Q8TCD0, Ig-like domain-containing protein, Homo sapiens

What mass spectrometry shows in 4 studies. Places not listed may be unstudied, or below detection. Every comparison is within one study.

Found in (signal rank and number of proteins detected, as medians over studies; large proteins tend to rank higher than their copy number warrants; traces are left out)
* carotid artery; rank 11 of 370 (1 study)
* liver perfusate; rank 69 of 170 (1 study)
* intervertebral disc; rank 380 of 1400 (1 study)
* intervertebral disc (Homo sapiens with Mycobacterium tuberculosis); rank 450 of 1400 (1 study)
* colorectal tumor; rank 2000 of 3300 (1 study)

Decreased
* colorectal adenocarcinoma vs matched benign colonic mucosa [colorectal adenocarcinoma tissue of colorectal cancer patients vs colonic mucosa of colorectal cancer patients]: 2-fold (n=15)